## MORC2 – MORC family CW-type zinc finger 2 in Bos taurus

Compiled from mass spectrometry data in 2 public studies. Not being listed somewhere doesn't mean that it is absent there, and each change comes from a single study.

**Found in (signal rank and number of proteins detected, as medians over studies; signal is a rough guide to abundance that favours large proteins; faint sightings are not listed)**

MDBK cells | rank 1600 of 3100 (1 study)
MDBK cells (Bos taurus with Caprine alphaherpesvirus 1) | rank 1600 of 3100 (1 study)

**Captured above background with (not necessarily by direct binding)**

immunoprecipitates from bovine testis | anti-alpha4s pull-down vs OX8 control antibody pull-down | 3.3× (n=4)